# rpsN Small ribosomal subunit protein uS14 in Escherichia coli

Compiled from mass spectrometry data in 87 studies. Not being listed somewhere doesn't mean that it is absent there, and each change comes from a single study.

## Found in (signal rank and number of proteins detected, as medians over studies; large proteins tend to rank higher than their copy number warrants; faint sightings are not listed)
- cultured cells (Escherichia coli with Escherichia virus T7): no. 71 of 2700 (1 study)
- cultured cells (Escherichia coli with Eggerthella lenta): no. 71 of 1300 (1 study)
- cultured cells (Escherichia coli with Escherichia phage hildybeyeler): no. 120 of 2400 (1 study)
- biofilm: no. 170 of 2100 (2 studies, 120 to 230)
- cultured cells: no. 180 of 1700 (65 studies, middle half 89 to 320)
- cultured cells (Escherichia coli with Piromyces finnis): no. 280 of 1600 (1 study)
- SNU-C5 cells (Homo sapiens with Escherichia coli): no. 5700 of 9100 (1 study)

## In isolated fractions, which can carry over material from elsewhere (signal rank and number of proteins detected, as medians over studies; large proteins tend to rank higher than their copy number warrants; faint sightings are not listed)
- cultured cells, soluble high molecular weight fraction: no. 4 of 1800 (1 study)
- cultured cells, 30S ribosomal particles: no. 27 of 1000 (1 study)
- cultured cells, soluble fraction: no. 82 of 2100 (1 study)
- cultured cells, 50S ribosomal subunits: no. 43 of 560 (1 study)
- cultured cells, 40S particles: no. 66 of 1000 (1 study)
- cultured cells, insoluble fraction: no. 90 of 1900 (3 studies, 62 to 400)
- cultured cells, 50S ribosomal particles: no. 63 of 860 (1 study)
- cultured cells, ribosomes: no. 48 of 460 (2 studies, 44 to 53)
- cultured cells, biomineralized gold nanoparticles: no. 44 of 230 (1 study)
- cultured cells, extracellular vesicles: no. 90 of 660 (2 studies, 54 to 130)
- cultured cells, 20S particles: no. 120 of 1100 (1 study)
- cultured cells, OOPS interphase: no. 170 of 1100 (1 study)
- cultured cells, membrane vesicles, gradient fraction 10: no. 220 of 1100 (1 study)
- cultured cells, membrane vesicles, gradient fraction 11: no. 350 of 1900 (1 study)
- cultured cells, membrane vesicles, gradient fraction 2: no. 220 of 760 (1 study)
- cultured cells, membrane vesicles: no. 330 of 1500 (1 study)
- cultured cells, membranes: no. 340 of 1600 (2 studies, 150 to 530)
- cultured cells, membrane vesicles, gradient fraction 8: no. 490 of 2000 (1 study)
- cultured cells, protein aggregates: no. 630 of 2400 (1 study)
- cultured cells, membrane vesicles, gradient fraction 7: no. 600 of 2000 (1 study)

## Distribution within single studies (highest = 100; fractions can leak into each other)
- fractions of cultured cells: membrane vesicles, gradient fraction 10 100, membrane vesicles, gradient fraction 11 99, membrane vesicles 89, membrane vesicles, gradient fraction 2 81, down to membrane vesicles, gradient fraction 4 47
- fractions of cultured cells: Tris/SDS-soluble fraction 100

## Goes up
- Escherichia coli K-12 cells adhered for 3 h to hyaluronic acid hydrogels; soft HA gel (44 Pa) vs stiffer HA gel (2 kPa): 4-fold (n=3)
- cultured Escherichia coli K-12 MG1655 cells grown in LB broth; lyophilized vs flash-frozen cell pellets before bead-beating: 8.6-fold (n=5)
- human SNU-C5 colorectal cancer cells; EPEC-0 infection (2 h) vs uninfected: 12-fold (n=2)
- human SNU-C5 colorectal cancer cells; EPEC-1 infection (2 h) vs uninfected: 64-fold (n=2)
- human SNU-C5 colorectal cancer cells; EPEC-2 infection (2 h) vs uninfected: 53-fold (n=2)
- human SNU-C5 colorectal cancer cells; EPEC-1 TirAA infection (2 h) vs uninfected: 78-fold (n=2)

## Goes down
- Escherichia coli W3110 Δrha cells carrying a rhamnose-inducible expression vector, grown in LB; periplasmic hGH production (DsbA signal peptide) vs empty vector: 2.2-fold (n=3)
- Escherichia coli W3110 Δrha cells carrying a rhamnose-inducible expression vector, grown in LB; periplasmic hGH production (OmpA signal peptide) vs empty vector: 2.6-fold (n=3)
- 20S particles from sucrose gradients of Escherichia coli K-12 cells vs 30S ribosomal particles from sucrose gradients of Escherichia coli K-12 cells; 20S particles vs 30S particles, both in rneΔMTS strain: 13-fold (n=3)
- OOPS interphase (protein-RNA adducts) from UV-cross-linked Escherichia coli cells; RNase digestion vs no RNase: 3.7-fold (n=4)
- Escherichia coli BW25113 cells grown anaerobically in LB with nitrate; tusA deletion vs wild type: 1.8-fold (n=3)
- engineered formatotrophic Escherichia coli K4 strains carrying the mevalonate pathway plasmid; K4M* strain vs K4e parental strain, during mevalonate production: 1.7-fold (n=4)
- engineered formatotrophic Escherichia coli K4 strains carrying the mevalonate pathway plasmid; evolved K4Me2 vs K4e parental strain, during mevalonate production: 1.6-fold (n=4)
- engineered formatotrophic Escherichia coli K4 strains; K4M* strain vs K4e parental strain: 1.5-fold (n=3)
- engineered formatotrophic Escherichia coli K4 strains; evolved K4Me1 vs K4e parental strain: 1.6-fold (n=3)
- engineered formatotrophic Escherichia coli K4 strains; evolved K4Me2 vs K4e parental strain: 1.6-fold (n=3)
- engineered fermentation-deficient Escherichia coli CM15 strain expressing the rBOX fatty-alcohol pathway, grown on glucose in M9 medium; evolved clones after 18 rounds of adaptive evolution vs starting unevolved strain: 5.7-fold (n=3)

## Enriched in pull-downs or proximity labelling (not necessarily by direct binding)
- anti-FLAG pull-downs of peptidisc-reconstituted membrane proteome from Escherichia coli K-12 cells; SecY-SPA pull-down vs control pull-down: 7.3-fold (n=3)
- soluble lysate of Escherichia coli on Ni-NTA columns; Resc4 pull-down vs column without bait: 3.4-fold (n=2)
- pull-downs from Escherichia coli MG1655 lysate with immobilized DXPS-ABP 1 adducts; DXPS-ABP 1 adduct pull-down vs biotin control: 2.2-fold (n=3, technical repeats)

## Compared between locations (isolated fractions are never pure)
- Escherichia coli K-12 MG1655 cells grown in LB to early stationary phase; Tris/SDS-soluble fraction vs Tris-soluble fraction: quantified only in SDS-soluble (n=3)
- Escherichia coli cultured cells; outer membrane vesicles vs parent whole bacteria: 3.2-fold higher (n=3)